Title: spo0F – Sporulation initiation phosphotransferase F, Bacillus subtilis

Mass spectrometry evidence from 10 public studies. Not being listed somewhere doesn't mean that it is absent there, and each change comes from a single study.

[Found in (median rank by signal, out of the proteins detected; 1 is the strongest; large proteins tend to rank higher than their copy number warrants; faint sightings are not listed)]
pellicle biofilm	no. 500 of 2500 (1 study)
spores and germinating cells	no. 580 of 1500 (1 study)
cultured cells	no. 630 of 1700 (8 studies, middle half 540 to 820)

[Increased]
15 min at 54 °C vs before heat shock, ymcA deletion [Bacillus subtilis cultures grown in LB medium at 37 °C]: 2.1× (n=3)
60 min at 54 °C vs before heat shock, ymcA deletion [Bacillus subtilis cultures grown in LB medium at 37 °C]: 2.4× (n=3)
transition phase vs late exponential phase, wild type [Bacillus subtilis 168 cells grown in LB]: 3× (n=4)
20 h vs 8 h of biofilm growth [pellicle biofilm of Bacillus subtilis NCIB 3610]: 2× (n=3)
32 h vs 8 h of biofilm growth [pellicle biofilm of Bacillus subtilis NCIB 3610]: 2× (n=3)